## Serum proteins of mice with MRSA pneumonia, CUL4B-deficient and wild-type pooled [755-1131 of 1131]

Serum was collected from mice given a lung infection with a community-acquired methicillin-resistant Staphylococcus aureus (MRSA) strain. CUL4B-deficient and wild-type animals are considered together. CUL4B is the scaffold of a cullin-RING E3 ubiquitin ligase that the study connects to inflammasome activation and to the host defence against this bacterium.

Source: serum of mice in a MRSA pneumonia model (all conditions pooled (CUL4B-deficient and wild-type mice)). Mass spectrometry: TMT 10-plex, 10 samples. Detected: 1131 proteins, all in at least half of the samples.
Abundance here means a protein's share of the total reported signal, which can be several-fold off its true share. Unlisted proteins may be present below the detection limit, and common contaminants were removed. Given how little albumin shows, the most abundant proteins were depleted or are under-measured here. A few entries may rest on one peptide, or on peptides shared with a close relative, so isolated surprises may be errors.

Gene	Name	Abundance (ppm)	Detected in
Mcam	Cell surface glycoprotein MUC18	29	10/10
Nans	N-acetylneuraminate-9-phosphate synthase	29	10/10
Col11a2	Collagen alpha-2(XI) chain	29	10/10
Gnmt	Glycine N-methyltransferase	29	10/10
Apof	Apolipoprotein F	29	10/10
Sgsh	Heparan N-sulfatase	29	10/10
Mif	Macrophage migration inhibitory factor	29	10/10
Dpep1	Dipeptidase 1	29	10/10
Igkv14-100	Immunoglobulin kappa chain variable 14-100	29	10/10
Efemp2	EGF-containing fibulin-like extracellular matrix protein 2	29	10/10
Obscn	Non-specific serine/threonine protein kinase	28	10/10
Capns1	Calpain small subunit 1	28	10/10
Igkv12-89	Immunoglobulin kappa chain variable 12-89	28	10/10
Cct4	T-complex protein 1 subunit delta	28	10/10
Gm20390	Nucleoside diphosphate kinase	28	10/10
Brca2	Breast cancer type 2 susceptibility protein homolog	28	10/10
Mt2	Metallothionein-2	27	10/10
Igkv4-80	Immunoglobulin kappa variable 4-80	27	10/10
Sumf1	Formylglycine-generating enzyme	27	10/10
Pdzrn3	E3 ubiquitin-protein ligase PDZRN3	27	10/10
G6pdx	Glucose-6-phosphate 1-dehydrogenase X	27	10/10
Dbi	Acyl-CoA-binding protein	27	10/10
2310057J18Rik	RIKEN cDNA 2310057J18 gene	27	10/10
Rnh1	Ribonuclease inhibitor	27	10/10
Fbp1	Fructose-1,6-bisphosphatase 1	27	10/10
Igkv8-16	Immunoglobulin kappa variable 8-16	27	10/10
Sec14l2	SEC14-like protein 2	26	10/10
Rab5c	Ras-related protein Rab-5C	26	10/10
Tpm3-rs7	Tropomyosin 3, related sequence 7	26	10/10
Pgpep1	Pyroglutamyl-peptidase 1	26	10/10
Scgb1b3	ABPA3	26	10/10
Cavin2	Caveolae-associated protein 2	26	10/10
Cct3	T-complex protein 1 subunit gamma	26	10/10
P01652	Ig kappa chain V-V region J606	25	10/10
Igkv3-9	Immunoglobulin kappa variable 3-9	25	10/10
Gcnt2	Glucosaminyl (N-acetyl) transferase 2, I-branching enzyme	25	10/10
Ass1	Argininosuccinate synthase	25	10/10
Cd34	Hematopoietic progenitor cell antigen CD34	25	10/10
Igkv7-33	Ig kappa chain V-I region S107A	25	10/10
Lmna	Prelamin-A/C	25	10/10
Ces2g	Carboxylic ester hydrolase	25	10/10
Ighv9-1	Immunoglobulin heavy variable 9-1	24	10/10
Acp1	Acid phosphatase	24	10/10
Plekhj1	Pleckstrin homology domain-containing family J member 1	24	10/10
B3GNT2	N-acetyllactosaminide beta-1,3-N-acetylglucosaminyltransferase 2	24	10/10
Ighv2-3	Immunoglobulin heavy variable 2-3	24	10/10
Aldh2	Aldehyde dehydrogenase, mitochondrial	23	10/10
Adh5	Alcohol dehydrogenase class-3	23	10/10
Hspg2	Basement membrane-specific heparan sulfate proteoglycan core protein	23	10/10
P01803	Ig heavy chain V region AMPC1	23	10/10
B4galnt1	Beta-1,4 N-acetylgalactosaminyltransferase 1	23	10/10
Prcp	Lysosomal Pro-X carboxypeptidase	23	10/10
Igkv9-123	Immunoglobulin kappa variable 9-123	23	10/10
Ctso	Cathepsin O	22	10/10
Pdia4	Protein disulfide-isomerase A4	22	10/10
Mstn	Growth/differentiation factor 8	22	10/10
Abracl	ABRA C-terminal-like protein	22	10/10
Gsto1	Glutathione S-transferase omega-1	22	10/10
Pmm2	Phosphomannomutase 2	22	10/10
Eef1b2	Eukaryotic translation elongation factor 1 beta 2	22	10/10
Clca3a1	Calcium-activated chloride channel regulator 3A-1	22	10/10
Msln	Mesothelin	22	10/10
Igkv1-88	Immunoglobulin kappa chain variable 1-88	22	10/10
Cd248	Endosialin	21	10/10
Ighv1-59	Immunoglobulin heavy variable V1-59	21	10/10
Myh4	Myosin-4	21	10/10
Tnni2	Troponin I, fast skeletal muscle	21	10/10
Hbq1b	Globin d1	21	10/10
Dag1	Dystroglycan 1	21	10/10
Bsg	Basigin	21	10/10
Serpina3b	Serine protease inhibitor A3B	21	10/10
Sh3kbp1	SH3 domain-containing kinase-binding protein 1	21	10/10
S100a8	Protein S100-A8	20	10/10
Chit1	Chitotriosidase-1	20	10/10
Ank1	Ankyrin-1	20	10/10
Col18a1	Collagen alpha-1(XVIII) chain	20	10/10
Serpinb2	Plasminogen activator inhibitor 2, macrophage	20	10/10
Pgls	6-phosphogluconolactonase	20	10/10
Ighv2-9	Immunoglobulin heavy variable 2-9	20	10/10
Qsox2	Sulfhydryl oxidase 2	20	10/10
Blvra	Biliverdin reductase A	19	10/10
Usp14	Ubiquitin carboxyl-terminal hydrolase	19	10/10
Mt1	Metallothionein-1	19	10/10
Ighv9-4	Immunoglobulin heavy variable 9-4	19	10/10
Coro1c	Coronin-1C	19	10/10
Atf6	Cyclic AMP-dependent transcription factor ATF-6 alpha	19	10/10
Extl2	Exostosin-like 2	18	10/10
Hbb-bh1	Hemoglobin subunit beta-H1	18	10/10
Ighv6-7	Immunoglobulin heavy variable V6-7	18	10/10
Lamc1	Laminin subunit gamma-1	17	10/10
Pacsin2	Protein kinase C and casein kinase substrate in neurons protein 2	17	10/10
Ptx3	Pentraxin-related protein PTX3	17	10/10
Gm20489	Predicted gene 20489	17	10/10
Cbr2	Carbonyl reductase [NADPH] 2	17	10/10
Psme2	Proteasome activator complex subunit 2	16	10/10
Tpp2	Tripeptidyl-peptidase 2	16	10/10
Tgfbr3	Transforming growth factor beta receptor type 3	16	10/10
Actc1	Actin, alpha cardiac muscle 1	16	10/10
Cxcl5	C-X-C motif chemokine 5	16	10/10
Spta1	Spectrin alpha chain, erythrocytic 1	16	10/10
Isoc1	Isochorismatase domain-containing protein 1	16	10/10
Calu	Calumenin	16	10/10
Txnrd2	Thioredoxin-disulfide reductase	16	10/10
Ube2d3	Ubiquitin-conjugating enzyme E2 D3	16	10/10
Pdcd6ip	Programmed cell death 6-interacting protein	15	10/10
Ptpa	Serine/threonine-protein phosphatase 2A activator	15	10/10
Sptb	Spectrin beta chain	15	10/10
Cps1	Carbamoyl-phosphate synthase [ammonia], mitochondrial	15	10/10
Rab8b	Ras-related protein Rab-8B	14	10/10
Col10a1	Collagen alpha-1(X) chain	14	10/10
Pcolce	Procollagen C-endopeptidase enhancer 1	14	10/10
Hspb1	Heat shock protein beta-1	14	10/10
Reln	Reelin	14	10/10
Prkcsh	Glucosidase 2 subunit beta	14	10/10
Cmpk1	UMP-CMP kinase	14	10/10
Casp3	Caspase-3	13	10/10
P01637	Ig kappa chain V-V region T1	13	9/10
Pls3	Plastin-3	13	10/10
Sh3bgrl	Adapter Sh3bgrl	13	10/10
Col6a3	Collagen, type VI, alpha 3	13	10/10
Ighv1-67	Immunoglobulin heavy variable V1-67	13	10/10
Pcbp2	Poly(rC)-binding protein 2	13	10/10
Notch2	Neurogenic locus notch homolog protein 2	13	10/10
H2-D1	H-2 class I histocompatibility antigen, D-K alpha chain	13	10/10
Lims1	LIM and senescent cell antigen-like-containing domain protein	13	10/10
Actn4	Alpha-actinin-4	13	10/10
Dkk2	Dickkopf-related protein 2	13	10/10
Aldh8a1	2-aminomuconic semialdehyde dehydrogenase	13	10/10
Cnr2	Cannabinoid receptor 2	12	10/10
Pklr	Pyruvate kinase	12	10/10
Tnnc2	Troponin C, skeletal muscle	12	10/10
Lasp1	LIM and SH3 domain protein 1	12	10/10
Hpd	4-hydroxyphenylpyruvate dioxygenase	12	10/10
Npl	N-acetylneuraminate lyase	12	10/10
Cct5	T-complex protein 1 subunit epsilon	12	10/10
Gdi1	Rab GDP dissociation inhibitor alpha	12	10/10
Tpt1	Translationally-controlled tumor protein	12	10/10
Itpa	Inosine triphosphate pyrophosphatase	12	10/10
Xpnpep1	Xaa-Pro aminopeptidase 1	12	10/10
Aldoart1	Fructose-bisphosphate aldolase	12	10/10
Ube2o	(E3-independent) E2 ubiquitin-conjugating enzyme UBE2O	12	10/10
Aars1	Alanine--tRNA ligase, cytoplasmic	12	10/10
Dcps	m7GpppX diphosphatase	12	10/10
Lamb1	Laminin subunit beta-1	12	10/10
Nampt	Nicotinamide phosphoribosyltransferase	12	10/10
Nif3l1	NIF3-like protein 1	12	10/10
Capza1	F-actin-capping protein subunit alpha-1	12	10/10
Psmf1	Proteasome inhibitor PI31 subunit	11	10/10
Hint1	Adenosine 5'-monophosphoramidase HINT1	11	10/10
Rarres2	Retinoic acid receptor responder protein 2	11	10/10
Pygb	Glycogen phosphorylase, brain form	11	10/10
Snap47	Synaptosomal-associated protein 47	11	10/10
Tmsb15a	Thymosin beta	11	10/10
P01646	Ig kappa chain V-V region HP 123E6	11	10/10
P10404	MLV-related proviral Env polyprotein	11	10/10
Rac1	Ras-related C3 botulinum toxin substrate 1	11	10/10
Arpc3	Actin-related protein 2/3 complex subunit 3	11	10/10
Ces2a	Pyrethroid hydrolase Ces2a	11	10/10
Prps1l3	Ribose-phosphate diphosphokinase	11	10/10
Scgb1b2	ABPA2	11	10/10
Eif4a1	Eukaryotic initiation factor 4A-I	11	10/10
Dnase1	Deoxyribonuclease-1	10	10/10
Sirpa	Tyrosine-protein phosphatase non-receptor type substrate 1	10	10/10
Ctsh	Pro-cathepsin H	10	10/10
Met	Hepatocyte growth factor receptor	10	10/10
Gli2	Zinc finger protein GLI2	10	10/10
Cd109	CD109 antigen	10	10/10
Lepr	Leptin receptor	10	10/10
Dmkn	Dermokine	10	10/10
Glycam1	Glycosylation-dependent cell adhesion molecule 1	10	10/10
Creb3l3	Cyclic AMP-responsive element-binding protein 3-like protein 3	10	10/10
Pa2g4	Proliferation-associated protein 2G4	10	10/10
Cd300lg	CMRF35-like molecule 9	9.9	10/10
Ptma	Prothymosin alpha	9.8	10/10
St13	Hsc70-interacting protein	9.8	10/10
Ahnak2	AHNAK nucleoprotein 2	9.8	10/10
Igkv1-122	Immunoglobulin kappa chain variable 1-122	9.7	10/10
Ighv3-8	Immunoglobulin heavy variable V3-8	9.7	10/10
Tnxb	Tenascin X	9.5	10/10
Nap1l1	Nucleosome assembly protein 1-like 1	9.4	10/10
Vat1	Synaptic vesicle membrane protein VAT-1 homolog	9.4	10/10
Cdh13	Cadherin-13	9.3	10/10
Ddt	D-dopachrome decarboxylase	9.3	10/10
Reg3g	Regenerating islet-derived protein 3-gamma	9.2	10/10
Lcn11	Lipocalin 11	9.1	10/10
Asah1	Acid ceramidase	9.1	10/10
Fabp5	Fatty acid-binding protein 5	9	10/10
Gypa	Glycophorin-A	9	10/10
Heg1	Protein HEG homolog 1	9	10/10
Icam2	Intercellular adhesion molecule 2	9	10/10
Itga2	Integrin alpha-2	8.9	10/10
Glrx3	Glutaredoxin-3	8.9	10/10
Hnrnpk	Heterogeneous nuclear ribonucleoprotein K	8.9	10/10
Emilin1	EMILIN-1	8.8	10/10
Aox2	Aldehyde oxidase 2	8.8	10/10
Gys1	Glycogen [starch] synthase, muscle	8.7	10/10
H4c1	Histone H4	8.7	10/10
Gm1553	Lacrein	8.6	10/10
Sparc	Osteonectin	8.5	10/10
Clic4	Chloride intracellular channel protein 4	8.5	10/10
Creg1	Protein CREG1	8.3	10/10
Cd55	Complement decay-accelerating factor, GPI-anchored	8.2	10/10
Arpc1a	Actin-related protein 2/3 complex subunit 1A	8.2	10/10
Gmfb	Glia maturation factor beta	8.2	10/10
Ces1d	Carboxylesterase 1D	8.1	10/10
Pcsk9	Proprotein convertase subtilisin/kexin type 9	8.1	10/10
Tkfc	Triokinase/FMN cyclase	8.1	10/10
Gnpda1	Glucosamine-6-phosphate deaminase	8	10/10
Epb41	Protein 4.1	8	10/10
Gm2a	Ganglioside GM2 activator	7.9	10/10
Ckmt2	Creatine kinase S-type, mitochondrial	7.8	10/10
Rars1	Arginine--tRNA ligase, cytoplasmic	7.6	10/10
Cct7	T-complex protein 1 subunit eta	7.6	10/10
Dhrs1	Dehydrogenase/reductase SDR family member 1	7.6	10/10
Ifi30	Gamma-interferon-inducible lysosomal thiol reductase	7.5	10/10
Plod3	Multifunctional procollagen lysine hydroxylase and glycosyltransferase LH3	7.4	10/10
Thop1	Thimet oligopeptidase	7.4	10/10
Pdlim1	PDZ and LIM domain protein 1	7.4	10/10
Ehd3	EH domain-containing protein 3	7.4	10/10
Ccl9	C-C motif chemokine 9	7.3	10/10
Sh3bgrl3	SH3 domain-binding glutamic acid-rich-like protein 3	7.2	10/10
Gm20431	Predicted gene 20431	7.2	10/10
Eif6	Eukaryotic translation initiation factor 6	7.2	10/10
Ext1	Exostosin-1	7.1	10/10
Galns	N-acetylgalactosamine-6-sulfatase	7.1	10/10
Klk1b9	Kallikrein 1-related peptidase b9	7.1	10/10
Lama2	Laminin subunit alpha-2	7.1	10/10
Igkv4-74	Immunoglobulin kappa variable 4-74	7	10/10
Lman2	Vesicular integral-membrane protein VIP36	7	10/10
Carhsp1	Calcium-regulated heat stable protein 1	7	10/10
Ighv1-64	Immunoglobulin heavy variable 1-64	7	10/10
Fyb1	FYN-binding protein 1	6.9	10/10
Nid1	Nidogen-1	6.9	10/10
Atp6ap1	V-type proton ATPase subunit S1	6.8	10/10
Npc2	NPC intracellular cholesterol transporter 2	6.8	10/10
Pak2	Serine/threonine-protein kinase PAK 2	6.7	10/10
Prep	Prolyl endopeptidase	6.6	10/10
Cdh2	Cadherin-2	6.6	10/10
Ang	Angiogenin	6.5	10/10
Glod4	Glyoxalase domain-containing protein 4	6.5	10/10
Rab2a	Ras-related protein Rab-2A	6.5	10/10
Cops3	COP9 signalosome complex subunit 3	6.4	10/10
Cstb	Cystatin-B	6.4	10/10
Ezr	Ezrin	6.4	10/10
Iglc3	Ig lambda-3 chain C region	6.3	10/10
Satl1	Spermidine/spermine N(1)-acetyltransferase-like protein 1	6.3	10/10
Nt5c	5'(3')-deoxyribonucleotidase, cytosolic type	6.3	10/10
Cd9	CD9 antigen	6.2	10/10
Psmc3	26S proteasome regulatory subunit 6A	6.2	10/10
Gbe1	1,4-alpha-glucan-branching enzyme	6.1	10/10
Tpm2	Tropomyosin beta chain	6.1	10/10
Klk1b16	Kallikrein 1-related peptidase b16	6	10/10
Slc14a1	Urea transporter 1	5.9	10/10
Tagln	Transgelin	5.9	10/10
Sptan1	Spectrin alpha chain, non-erythrocytic 1	5.8	10/10
Col12a1	Collagen alpha-1(XII) chain	5.8	10/10
Scrn3	Secernin-3	5.7	10/10
Pcmt1	Protein-L-isoaspartate O-methyltransferase	5.6	10/10
Igkv8-34	Immunoglobulin kappa variable 8-34	5.6	10/10
Ppp2ca	Serine/threonine-protein phosphatase 2A catalytic subunit alpha isoform	5.6	10/10
Pdia6	Protein disulfide-isomerase A6	5.6	10/10
Vcan	Versican core protein	5.6	10/10
Kctd12	BTB/POZ domain-containing protein KCTD12	5.6	10/10
Gstm2	Glutathione S-transferase	5.4	10/10
Gps1	COP9 signalosome complex subunit 1	5.4	10/10
Serpina11	Serpin A11	5.4	10/10
Dpt	Dermatopontin	5.3	10/10
Lgmn	Legumain	5.2	10/10
Epb42	Protein 4.2	5.2	10/10
Npepps	Aminopeptidase	5.1	10/10
Cast	Calpain inhibitor	5.1	10/10
Naprt	Nicotinate phosphoribosyltransferase	5.1	10/10
Ighv1-58	Immunoglobulin heavy variable 1-58	5.1	10/10
Pycard	Apoptosis-associated speck-like protein-containing a CARD	5	10/10
Gpx5	Epididymal secretory glutathione peroxidase	5	10/10
Hprt1	Hypoxanthine-guanine phosphoribosyltransferase	5	10/10
Ephx2	Bifunctional epoxide hydrolase 2	5	10/10
Marcks	Myristoylated alanine-rich C-kinase substrate	4.9	10/10
Pde5a	Phosphodiesterase	4.9	10/10
Ap1b1	AP complex subunit beta	4.9	10/10
P01626	Ig kappa chain V-II region MOPC 167	4.8	10/10
Gp1bb	Platelet glycoprotein Ib beta chain	4.7	10/10
Antxr1	Anthrax toxin receptor 1	4.7	10/10
Cald1	Caldesmon 1	4.7	10/10
Mfge8	Lactadherin	4.6	10/10
Gmppb	Mannose-1-phosphate guanylyltransferase catalytic subunit beta	4.6	10/10
Man2a2	Alpha-mannosidase 2x	4.5	10/10
P01882	Ig delta chain C region membrane-bound form	4.2	10/10
Chgb	Secretogranin-1	4.1	10/10
Cops6	COP9 signalosome complex subunit 6	4.1	10/10
Hyal1	Hyaluronidase	4.1	10/10
Ak1	Adenylate kinase isoenzyme 1	4.1	10/10
Sptbn1	Spectrin beta chain, non-erythrocytic 1	4.1	10/10
Ighv3-3	Immunoglobulin heavy variable V3-3	4.1	10/10
Ldlr	Low-density lipoprotein receptor	4	10/10
Gp6	Platelet glycoprotein VI	4	10/10
Mri1	Methylthioribose-1-phosphate isomerase	4	10/10
Nars	Asparagine--tRNA ligase	4	10/10
Tnfrsf21	Tumor necrosis factor receptor superfamily member 21	3.9	10/10
Sar1a	GTP-binding protein SAR1a	3.9	10/10
Acot7	Cytosolic acyl coenzyme A thioester hydrolase	3.9	10/10
Psmc5	26S proteasome regulatory subunit 8	3.8	10/10
Mdp1	Magnesium-dependent phosphatase 1	3.8	10/10
Aqp1	Aquaporin-1	3.8	10/10
Man2a1	Alpha-mannosidase 2	3.8	10/10
Hmbs	Hydroxymethylbilane synthase	3.7	10/10
Acy1	N-acyl-L-amino-acid amidohydrolase	3.7	10/10
Ehd1	EH domain-containing protein 1	3.7	10/10
Urod	Uroporphyrinogen decarboxylase	3.7	10/10
Syk	Tyrosine-protein kinase	3.5	10/10
Camk2g	Calcium/calmodulin-dependent protein kinase type II subunit gamma	3.5	10/10
Adamtsl4	ADAMTS-like protein 4	3.5	10/10
Gsta3	Glutathione S-transferase A3	3.4	10/10
Vars	Valyl-tRNA synthetase	3.4	10/10
Rab6a	Ras-related protein Rab-6A	3.4	10/10
Papln	Papilin	3.3	10/10
Uchl4	Ubiquitin carboxyl-terminal hydrolase isozyme L4	3.2	10/10
Paics	Bifunctional phosphoribosylaminoimidazole carboxylase/phosphoribosylaminoimidazole succinocarboxamide synthetase	3.2	10/10
Sema3f	Semaphorin-3F	3.1	10/10
Aldh7a1	Alpha-aminoadipic semialdehyde dehydrogenase	3.1	10/10
Dhdh	Trans-1,2-dihydrobenzene-1,2-diol dehydrogenase	3	10/10
Gdf2	Growth/differentiation factor 2	3	10/10
Prkar2b	cAMP-dependent protein kinase type II-beta regulatory subunit	3	10/10
Spint1	Kunitz-type protease inhibitor 1	3	10/10
Nsfl1c	NSFL1 cofactor p47	2.9	10/10
Gp9	Platelet glycoprotein IX	2.9	10/10
Selenof	Selenoprotein F	2.9	10/10
Asgr1	Asialoglycoprotein receptor 1	2.9	10/10
Cse1l	Exportin-2	2.8	10/10
Cbr1	Carbonyl reductase [NADPH] 1	2.8	10/10
Clstn1	Calsyntenin-1	2.8	10/10
Iglv3	Immunoglobulin lambda variable 3	2.8	10/10
Khk	Ketohexokinase	2.7	10/10
Pnliprp1	Inactive pancreatic lipase-related protein 1	2.6	10/10
Ighv7-2	Immunoglobulin heavy variable 7-2	2.6	10/10
Acaa2	3-ketoacyl-CoA thiolase, mitochondrial	2.6	10/10
Tie1	Tyrosine-protein kinase receptor Tie-1	2.5	10/10
Coro7	Coronin-7	2.5	10/10
Alcam	Activated leukocyte cell adhesion molecule	2.4	10/10
Pbld2	Phenazine biosynthesis-like domain-containing protein 2	2.4	10/10
Rplp2	Large ribosomal subunit protein P2	2.3	10/10
Nit1	Deaminated glutathione amidase	2.2	10/10
Shmt1	Serine hydroxymethyltransferase	2.1	10/10
Ppp1r7	Protein phosphatase 1 regulatory subunit 7	2.1	10/10
Uroc1	Imidazolonepropionate hydrolase	2.1	10/10
Psmd3	26S proteasome non-ATPase regulatory subunit 3	2.1	10/10
Atp6v1b2	V-type proton ATPase subunit B, brain isoform	2	10/10
Atp2a2	Sarcoplasmic/endoplasmic reticulum calcium ATPase 2	2	10/10
Atp5f1a	ATP synthase F(1) complex subunit alpha, mitochondrial	2	10/10
Manba	Beta-mannosidase	1.9	10/10
Ywhab	14-3-3 protein beta/alpha	1.9	10/10
Traj48	T cell receptor alpha joining 48	1.9	10/10
Anxa5	Annexin A5	1.9	10/10
Dpys	Dihydropyrimidinase	1.9	10/10
Fkbp1a	Peptidyl-prolyl cis-trans isomerase FKBP1A	1.9	10/10
Capg	Macrophage-capping protein	1.8	10/10
Ipo5	Importin-5	1.7	10/10
Ptprj	Protein-tyrosine-phosphatase	1.7	10/10
Olfml2b	Olfactomedin-like protein 2B	1.7	10/10
Lgalsl	Galectin-related protein	1.6	10/10
Defa30	Defensin, alpha, 30	1.6	10/10
Podxl	Podocalyxin	1.6	10/10
Psmc6	26S proteasome regulatory subunit 10B	1.6	9/10
Rpia	Ribose-5-phosphate isomerase	1.6	10/10
Oit3	Oncoprotein-induced transcript 3 protein	1.6	10/10
Ighv5-6	Immunoglobulin heavy variable 5-6	1.5	10/10
Naglu	Alpha-N-acetylglucosaminidase	1.5	10/10
Cct2	CCT-beta	1.5	10/10
Ola1	Obg-like ATPase 1	1.5	10/10
Hspd1	60 kDa heat shock protein, mitochondrial	1.5	10/10
Nap1l4	Nap1l4 protein	1.4	10/10
Ptprf	Receptor-type tyrosine-protein phosphatase F	1.4	10/10
Septin2	Septin-2	1.3	10/10
Tpm3	Tropomyosin alpha-3 chain	1.2	10/10
Mat1a	S-adenosylmethionine synthase isoform type-1	1.2	8/10
Ighv5-15	Immunoglobulin heavy variable 5-15	1.1	10/10
Amdhd1	Probable imidazolonepropionase	0.44	8/10